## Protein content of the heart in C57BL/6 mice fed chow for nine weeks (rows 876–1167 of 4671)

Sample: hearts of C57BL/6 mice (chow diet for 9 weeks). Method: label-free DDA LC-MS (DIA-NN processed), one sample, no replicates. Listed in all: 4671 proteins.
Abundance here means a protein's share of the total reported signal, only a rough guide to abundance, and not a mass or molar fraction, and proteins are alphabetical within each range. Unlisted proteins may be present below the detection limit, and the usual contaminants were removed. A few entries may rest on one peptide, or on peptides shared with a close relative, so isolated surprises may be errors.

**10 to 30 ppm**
  A2m/Pzp, Alpha-2-macroglobulin-P [Q6GQT1]
  Acp6, Lysophosphatidic acid phosphatase type 6 [Q8BP40]
  Acsf2, Medium-chain acyl-CoA ligase ACSF2, mitochondrial [Q8VCW8]
  Actr3, Actin-related protein 3 [Q99JY9]
  Aldh1a1, Aldehyde dehydrogenase 1A1 [P24549]
  Amacr, Alpha-methylacyl-CoA racemase [O09174]
  Anxa1, Annexin A1 [P10107]
  Arf1/Arf2/Arf3, ADP-ribosylation factor 1 [P84078]
  As3mt, Arsenite methyltransferase [Q91WU5]
  Asb6, Ankyrin repeat and SOCS box protein 6 [Q91ZU1]
  Atad1, Outer mitochondrial transmembrane helix translocase [Q9D5T0]
  Bmp10, Bone morphogenetic protein 10 [Q9R229]
  Capns1, Calpain small subunit 1 [O88456]
  Capza2, F-actin-capping protein subunit alpha-2 [P47754]
  Capzb, F-actin-capping protein subunit beta [P47757]
  Cbr4, 3-oxoacyl-[acyl-carrier-protein] reductase [Q91VT4]
  Cct5, T-complex protein 1 subunit epsilon [P80316]
  Cd34, Hematopoietic progenitor cell antigen CD34 [Q64314]
  Chmp4b, Charged multivesicular body protein 4b [Q9D8B3]
  Chp1, Calcineurin B homologous protein 1 [P61022]
  Ciapin1, Anamorsin [Q8WTY4]
  Clpp, ATP-dependent Clp protease proteolytic subunit, mitochondrial [O88696]
  Cnbp, CCHC-type zinc finger nucleic acid binding protein [P53996]
  Coq3, Ubiquinone biosynthesis O-methyltransferase, mitochondrial [Q8BMS4]
  Cyb5b, Cytochrome b5 type B [Q9CQX2]
  Cystm1, Cysteine-rich and transmembrane domain-containing protein 1 [Q8K353]
  Dars1, Aspartate--tRNA ligase, cytoplasmic [Q922B2]
  Ddah2, Putative hydrolase DDAH2 [Q99LD8]
  Dffa, DNA fragmentation factor subunit alpha [O54786]
  Dhdh, Trans-1,2-dihydrobenzene-1,2-diol dehydrogenase [Q9DBB8]
  Dpysl3, Dihydropyrimidinase-related protein 3 [Q62188]
  Dynll2, Dynein light chain 2, cytoplasmic [Q9D0M5]
  Dynlrb1, Dynein light chain roadblock-type 1 [P62627]
  Efhd2, EF-hand domain-containing protein D2 [Q9D8Y0]
  Ehd3/Ehd1, EH domain-containing protein 3 [Q9QXY6]
  Eif4a1/Eif4a2, Eukaryotic initiation factor 4A-I [P60843]
  Eif5, Eukaryotic translation initiation factor 5 [P59325]
  Etfrf1, Electron transfer flavoprotein regulatory factor 1 [Q91V16]
  Ezr, Ezrin [P26040]
  Fbln5, Fibulin-5 [Q9WVH9]
  Fetub, Fetuin-B [Q9QXC1]
  Fubp1, Far upstream element-binding protein 1 [Q91WJ8]
  Gfer, FAD-linked sulfhydryl oxidase ALR [P56213]
  Gimap4, GTPase IMAP family member 4 [Q99JY3]
  Hhatl, Protein-cysteine N-palmitoyltransferase HHAT-like protein [Q9D1G3]
  Hmgn2, Non-histone chromosomal protein HMG-17 [P09602]
  Hnrnpm, Heterogeneous nuclear ribonucleoprotein M [Q9D0E1]
  Hrg, Histidine-rich glycoprotein [Q9ESB3]
  Hscb, Iron-sulfur cluster co-chaperone protein HscB [Q8K3A0]
  Inhca, Inhibitor of carbonic anhydrase [Q9DBD0]
  Isoc1, Isochorismatase domain-containing protein 1 [Q91V64]
  Itpa, Inosine triphosphate pyrophosphatase [Q9D892]
  Klhl41, Kelch-like protein 41 [A2AUC9]
  Ksr2, Kinase suppressor of Ras 2 [Q3UVC0]
  Lamp1, Lysosome-associated membrane glycoprotein 1 [P11438]
  Lasp1, LIM and SH3 domain protein 1 [Q61792]
  Lcp1, Plastin-2 [Q61233]
  Lmnb2, Lamin-B2 [P21619]
  Lrpap1, Alpha-2-macroglobulin receptor-associated protein [P55302]
  Lyrm7, Complex III assembly factor LYRM7 [Q9DA03]
  Meioc, Meiosis-specific coiled-coil domain-containing protein MEIOC [A2AG06]
  Mgst3, Glutathione S-transferase 3, mitochondrial [Q9CPU4]
  Mpst, 3-mercaptopyruvate sulfurtransferase [Q99J99]
  Mrps31, Small ribosomal subunit protein mS31 [Q61733]
  Mtdh, Protein LYRIC [Q80WJ7]
  Mybphl, Myosin-binding protein H-like [Q5FW53]
  Myl11, Myosin regulatory light chain 11 [P97457]
  Mylk3, Myosin light chain kinase 3 [Q3UIZ8]
  Myzap, Myocardial zonula adherens protein [Q3UIJ9]
  Ndufa11, NADH dehydrogenase [ubiquinone] 1 alpha subcomplex subunit 11 [Q9D8B4]
  Ndufaf3, NADH dehydrogenase [ubiquinone] 1 alpha subcomplex assembly factor 3 [Q9JKL4]
  Nherf2, Na(+)/H(+) exchange regulatory cofactor NHE-RF2 [Q9JHL1]
  Nmnat3, Nicotinamide/nicotinic acid mononucleotide adenylyltransferase 3 [Q99JR6]
  Nudc, Nuclear migration protein nudC [O35685]
  Nudt8, Mitochondrial coenzyme A diphosphatase NUDT8 [Q9CR24]
  Oxnad1, Oxidoreductase NAD-binding domain-containing protein 1 [Q8VE38]
  Pafah1b2, Platelet-activating factor acetylhydrolase IB subunit alpha2 [Q61206]
  Pdcd6ip, Programmed cell death 6-interacting protein [Q9WU78]
  Pdk4, [Pyruvate dehydrogenase (acetyl-transferring)] kinase isozyme 4, mitochondrial [O70571]
  Pfdn2, Prefoldin subunit 2 [O70591]
  Pfdn6, Prefoldin subunit 6 [Q03958]
  Pgp, Glycerol-3-phosphate phosphatase [Q8CHP8]
  Pmm2, Phosphomannomutase 2 [Q9Z2M7]
  Popdc1, Popeye domain-containing protein 1 [Q9ES83]
  Ppp1r12a, Protein phosphatase 1 regulatory subunit 12A [Q9DBR7]
  Ppp2ca/Ppp2cb, Serine/threonine-protein phosphatase 2A catalytic subunit alpha isoform [P63330]
  Prep, Prolyl endopeptidase [Q9QUR6]
  Prxl2b, Prostamide/prostaglandin F synthase [Q9DB60]
  Psma8/Psma7, Proteasome subunit alpha type-8 [Q9CWH6]
  Psmb1, Proteasome subunit beta type-1 [O09061]
  Psmd2, 26S proteasome non-ATPase regulatory subunit 2 [Q8VDM4]
  Psmd9, 26S proteasome non-ATPase regulatory subunit 9 [Q9CR00]
  Psme2, Proteasome activator complex subunit 2 [P97372]
  Rab1a, Ras-related protein Rab-1A [P62821]
  Rac2/Rac1/Rac3, Ras-related C3 botulinum toxin substrate 2 [Q05144]
  Rad23a/Rad23b, UV excision repair protein RAD23 homolog A [P54726]
  Rasl2-9/Ran, GTP-binding nuclear protein Ran, testis-specific isoform [Q61820]
  Reep5, Receptor expression-enhancing protein 5 [Q60870]
  Rpl12, Large ribosomal subunit protein uL11 [P35979]
  Rps2, Small ribosomal subunit protein uS5 [P25444]
  Rps3, Small ribosomal subunit protein uS3 [P62908]
  Rps4x, Small ribosomal subunit protein eS4 [P62702]
  Rtn2, Reticulon-2 [O70622]
  Sar1b, Small COPII coat GTPase SAR1B [Q9CQC9]
  Sarnp, SAP domain-containing ribonucleoprotein [Q9D1J3]
  Scrn3, Secernin-3 [Q3TMH2]
  Sdhd, Succinate dehydrogenase [ubiquinone] cytochrome b small subunit, mitochondrial [Q9CXV1]
  Serpina6, Corticosteroid-binding globulin [Q06770]
  Snap23, Synaptosomal-associated protein 23 [O09044]
  Sncg, Gamma-synuclein [Q9Z0F7]
  Sqor, Sulfide:quinone oxidoreductase, mitochondrial [Q9R112]
  Sri, Sorcin [Q6P069]
  Srsf1, Serine/arginine-rich splicing factor 1 [Q6PDM2]
  Ssbp1, Single-stranded DNA-binding protein, mitochondrial [Q9CYR0]
  Stx12, Syntaxin-12 [Q9ER00]
  Syncrip, Heterogeneous nuclear ribonucleoprotein Q [Q7TMK9]
  Synpo2, Synaptopodin-2 [Q91YE8]
  Tango2, Transport and Golgi organization 2 homolog [P54797]
  Tln2/Tln1, Talin-2 [Q71LX4]
  Tnks1bp1, 182 kDa tankyrase-1-binding protein [P58871]
  Tom1l2, TOM1-like protein 2 [Q5SRX1]
  Tomm20, Mitochondrial import receptor subunit TOM20 homolog [Q9DCC8]
  Tomm70, Mitochondrial import receptor subunit TOM70 [Q9CZW5]
  Tst, Thiosulfate sulfurtransferase [P52196]
  Tuba8, Tubulin alpha-8 chain [Q9JJZ2]
  Ube2k, Ubiquitin-conjugating enzyme E2 K [P61087]
  Uchl3, Ubiquitin carboxyl-terminal hydrolase isozyme L3 [Q9JKB1]
  Unc45b, Protein unc-45 homolog B [Q8CGY6]
  Vps35, Vacuolar protein sorting-associated protein 35 [Q9EQH3]
  Vtn, Vitronectin [P29788]
  Vwa5a, von Willebrand factor A domain-containing protein 5A [Q99KC8]
  Xdh, Xanthine dehydrogenase/oxidase [Q00519]
  Ybx3/Ybx2/Ybx1, Y-box-binding protein 3 [Q9JKB3]
  Ywhaq, 14-3-3 protein theta [P68254]

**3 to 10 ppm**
  Abcb8, Mitochondrial potassium channel ATP-binding subunit [Q9CXJ4]
  Acox1, Peroxisomal acyl-coenzyme A oxidase 1 [Q9R0H0]
  Acy1, Aminoacylase-1 [Q99JW2]
  Acyp1, Acylphosphatase-1 [P56376]
  Adh1, Alcohol dehydrogenase 1 [P00329]
  Afg1l, AFG1-like ATPase [Q3V384]
  Aldh1a2/Aldh1b1/Aldh1a7/…, Retinal dehydrogenase 2 [Q62148]
  Anp32b, Acidic leucine-rich nuclear phosphoprotein 32 family member B [Q9EST5]
  Anp32e, Acidic leucine-rich nuclear phosphoprotein 32 family member E [P97822]
  Anxa7, Annexin A7 [Q07076]
  Apeh, Acylamino-acid-releasing enzyme [Q8R146]
  Apip, Methylthioribulose-1-phosphate dehydratase [Q9WVQ5]
  Apoc3, Apolipoprotein C-III [P33622]
  Arpc5l, Actin-related protein 2/3 complex subunit 5-like protein [Q9D898]
  Bag2, BAG family molecular chaperone regulator 2 [Q91YN9]
  Banf1, Barrier-to-autointegration factor [O54962]
  Bckdhb, 2-oxoisovalerate dehydrogenase subunit beta, mitochondrial [Q6P3A8]
  Blvra, Biliverdin reductase A [Q9CY64]
  Bpnt1, 3'(2'),5'-bisphosphate nucleotidase 1 [Q9Z0S1]
  Btf3, Transcription factor BTF3 [Q64152]
  Bzw2, eIF5-mimic protein 1 [Q91VK1]
  Cand1, Cullin-associated NEDD8-dissociated protein 1 [Q6ZQ38]
  Cct4, T-complex protein 1 subunit delta [P80315]
  Cct6a, T-complex protein 1 subunit zeta [P80317]
  Cct7, T-complex protein 1 subunit eta [P80313]
  Cd93, Complement component C1q receptor [O89103]
  Chchd7, Coiled-coil-helix-coiled-coil-helix domain-containing protein 7 [Q8K2Q5]
  Cisd2, CDGSH iron-sulfur domain-containing protein 2 [Q9CQB5]
  Clint1, Clathrin interactor 1 [Q99KN9]
  Cluh, Clustered mitochondria protein homolog [Q5SW19]
  Cnpy2, Protein canopy homolog 2 [Q9QXT0]
  Cpn2, Carboxypeptidase N subunit 2 [Q9DBB9]
  Cpox, Oxygen-dependent coproporphyrinogen-III oxidase, mitochondrial [P36552]
  Cst3, Cystatin-C [P21460]
  Ctnnb1, Catenin beta-1 [Q02248]
  Dnaaf1, Dynein axonemal assembly factor 1 [Q9D2H9]
  Dsc2, Desmocollin-2 [P55292]
  Dusp3, Dual specificity protein phosphatase 3 [Q9D7X3]
  Dync1li1, Cytoplasmic dynein 1 light intermediate chain 1 [Q8R1Q8]
  Edf1, Endothelial differentiation-related factor 1 [Q9JMG1]
  Eif1b/Eif1, Eukaryotic translation initiation factor 1b [Q9CXU9]
  Eif3a, Eukaryotic translation initiation factor 3 subunit A [P23116]
  Eloc, Elongin-C [P83940]
  Emd, Emerin [O08579]
  Emilin1, EMILIN-1 [Q99K41]
  Entpd1, Ectonucleoside triphosphate diphosphohydrolase 1 [P55772]
  Eprs1, Bifunctional glutamate/proline--tRNA ligase [Q8CGC7]
  F13a1, Coagulation factor XIII A chain [Q8BH61]
  Fermt2, Fermitin family homolog 2 [Q8CIB5]
  Fhl1, Four and a half LIM domains protein 1 [P97447]
  Flnb, Filamin-B [Q80X90]
  Fundc2, FUN14 domain-containing protein 2 [Q9D6K8]
  Gars1, Glycine--tRNA ligase [Q9CZD3]
  Gart, Trifunctional purine biosynthetic protein adenosine-3 [Q64737]
  Glg1, Golgi apparatus protein 1 [Q61543]
  Glrx, Glutaredoxin-1 [Q9QUH0]
  Gnai2, Guanine nucleotide-binding protein G(i) subunit alpha-2 [P08752]
  Gpd2, Glycerol-3-phosphate dehydrogenase, mitochondrial [Q64521]
  Gpx4, Phospholipid hydroperoxide glutathione peroxidase GPX4 [O70325]
  H1-1, Histone H1.1 [P43275]
  H2-Q10, H-2 class I histocompatibility antigen, Q10 alpha chain [P01898]
  H2az1/H2az2, Histone H2A.Z [P0C0S6]
  Hacd1, Very-long-chain (3R)-3-hydroxyacyl-CoA dehydratase 1 [Q9QY80]
  Hdhd2, Haloacid dehalogenase-like hydrolase domain-containing protein 2 [Q3UGR5]
  Hnrnph2/Hnrnph1, Heterogeneous nuclear ribonucleoprotein H2 [P70333]
  Hnrnpl, Heterogeneous nuclear ribonucleoprotein L [Q8R081]
  Hprt1, Hypoxanthine-guanine phosphoribosyltransferase [P00493]
  Hsd17b4, Peroxisomal multifunctional enzyme type 2 [P51660]
  Hspa1b/Hspa1a/Hspa1l, Heat shock 70 kDa protein 1B [P17879]
  Hspa4l, Heat shock 70 kDa protein 4L [P48722]
  Htra2, Serine protease HTRA2, mitochondrial [Q9JIY5]
  Hyou1, Hypoxia up-regulated protein 1 [Q9JKR6]
  Ilk, Scaffold protein ILK [O55222]
  Jchain, Immunoglobulin J chain [P01592]
  Kyat1, Kynurenine--oxoglutarate transaminase 1 [Q8BTY1]
  L2hgdh, L-2-hydroxyglutarate dehydrogenase, mitochondrial [Q91YP0]
  Lamtor5, Ragulator complex protein LAMTOR5 [Q9D1L9]
  Limch1, LIM and calponin homology domains-containing protein 1 [Q3UH68]
  Lman2, Vesicular integral-membrane protein VIP36 [Q9DBH5]
  Lrrc59, Leucine-rich repeat-containing protein 59 [Q922Q8]
  Ltf, Lactotransferrin [P08071]
  Lyrm4, LYR motif-containing protein 4 [Q8K215]
  Marcks, Myristoylated alanine-rich C-kinase substrate [P26645]
  Mecp2, Methyl-CpG-binding protein 2 [Q9Z2D6]
  Mecr, Enoyl-[acyl-carrier-protein] reductase, mitochondrial [Q9DCS3]
  Metap2, Methionine aminopeptidase 2 [O08663]
  Mgll, Monoglyceride lipase [O35678]
  Mrpl40, Large ribosomal subunit protein mL40 [Q9Z2Q5]
  Mtfr1l, Mitochondrial fission regulator 1-like [Q9CWE0]
  Mthfd1, C-1-tetrahydrofolate synthase, cytoplasmic [Q922D8]
  Mtres1, Mitochondrial transcription rescue factor 1 [Q9CQF4]
  Mup11/Mup18/Mup2/…, Major urinary protein 11 [P04938]
  Nap1l1, Nucleosome assembly protein 1-like 1 [P28656]
  Oxld1, Oxidoreductase-like domain-containing protein 1 [Q9CR10]
  Oxsr1, Serine/threonine-protein kinase OSR1 [Q6P9R2]
  Paics, Bifunctional phosphoribosylaminoimidazole carboxylase/phosphoribosylaminoimidazole succinocarboxamide synthetase [Q9DCL9]
  Palm, Paralemmin-1 [Q9Z0P4]
  Pam16, Mitochondrial import inner membrane translocase subunit TIM16 [Q9CQV1]
  Parvb, Beta-parvin [Q9ES46]
  Pdia4, Protein disulfide-isomerase A4 [P08003]
  Pea15, Astrocytic phosphoprotein PEA-15 [Q62048]
  Pls3, Plastin-3 [Q99K51]
  Pnpo, Pyridoxine-5'-phosphate oxidase [Q91XF0]
  Ppm1b, Protein phosphatase 1B [P36993]
  Ppp1cc/Ppp1cb/Ppp1ca, Serine/threonine-protein phosphatase PP1-gamma catalytic subunit [P63087]
  Ppp1r2, Protein phosphatase inhibitor 2 [Q9DCL8]
  Prkcsh, Glucosidase 2 subunit beta [O08795]
  Psma7, Proteasome subunit alpha type-7 [Q9Z2U0]
  Psmb6, Proteasome subunit beta type-6 [Q60692]
  Psmc2, 26S proteasome regulatory subunit 7 [P46471]
  Psmd8, 26S proteasome non-ATPase regulatory subunit 8 [Q9CX56]
  Pura, Transcriptional activator protein Pur-alpha [P42669]
  Pyurf, Protein preY, mitochondrial [Q9D1C3]
  Rab10, Ras-related protein Rab-10 [P61027]
  Rab1b, Ras-related protein Rab-1B [Q9D1G1]
  Rac1, Ras-related C3 botulinum toxin substrate 1 [P63001]
  Ranbp1, Ran-specific GTPase-activating protein [P34022]
  Rbm3, RNA-binding protein 3 [O89086]
  Rnf114, E3 ubiquitin-protein ligase RNF114 [Q9ET26]
  Rnpep, Aminopeptidase B [Q8VCT3]
  Rpl17, Large ribosomal subunit protein uL22 [Q9CPR4]
  Rpl23a, Large ribosomal subunit protein uL23 [P62751]
  Rpl4, Large ribosomal subunit protein uL4 [Q9D8E6]
  Rpl7, Large ribosomal subunit protein uL30 [P14148]
  Rps10, Small ribosomal subunit protein eS10 [P63325]
  Rps15, Small ribosomal subunit protein uS19 [P62843]
  Rps20, Small ribosomal subunit protein uS10 [P60867]
  Rps9, Small ribosomal subunit protein uS4 [Q6ZWN5]
  Rtcb, RNA-splicing ligase RtcB homolog [Q99LF4]
  Rtn3, Reticulon-3 [Q9ES97]
  Rtn4, Reticulon-4 [Q99P72]
  RTRAF, RNA transcription, translation and transport factor protein [Q9CQE8]
  Sccpdh, Saccharopine dehydrogenase-like oxidoreductase [Q8R127]
  Sgcb, Beta-sarcoglycan [P82349]
  Sgcd, Delta-sarcoglycan [P82347]
  Sgta, Small glutamine-rich tetratricopeptide repeat-containing protein alpha [Q8BJU0]
  Sh3kbp1, SH3 domain-containing kinase-binding protein 1 [Q8R550]
  Shmt2, Serine hydroxymethyltransferase, mitochondrial [Q9CZN7]
  Slc16a7, Monocarboxylate transporter 2 [O70451]
  Slc27a1, Long-chain fatty acid transport protein 1 [Q60714]
  Snta1, Alpha-1-syntrophin [Q61234]
  Sord, Sorbitol dehydrogenase [Q64442]
  Ssr1, Translocon-associated protein subunit alpha [Q9CY50]
  Strap, Serine-threonine kinase receptor-associated protein [Q9Z1Z2]
  Sumo3/Sumo2, Small ubiquitin-related modifier 3 [Q9Z172]
  Tbrg1, Transforming growth factor beta regulator 1 [Q3UB74]
  Tcp1, T-complex protein 1 subunit alpha [P11983]
  Timm50, Mitochondrial import inner membrane translocase subunit TIM50 [Q9D880]
  Tma7, Translation machinery-associated protein 7 [Q8K003]
  Tor1aip1, Torsin-1A-interacting protein 1 [Q921T2]
  Tpp2, Tripeptidyl-peptidase 2 [Q64514]
  Trip10, Cdc42-interacting protein 4 [Q8CJ53]
  Txndc12, Thioredoxin domain-containing protein 12 [Q9CQU0]
  Ube2m, NEDD8-conjugating enzyme Ubc12 [P61082]
  Ube2t/Ube2n, Ubiquitin-conjugating enzyme E2 T [Q9CQ37]
  Ubl4a, Ubiquitin-like protein 4A [P21126]
  Usp14, Ubiquitin carboxyl-terminal hydrolase 14 [Q9JMA1]
  Vbp1, Prefoldin subunit 3 [P61759]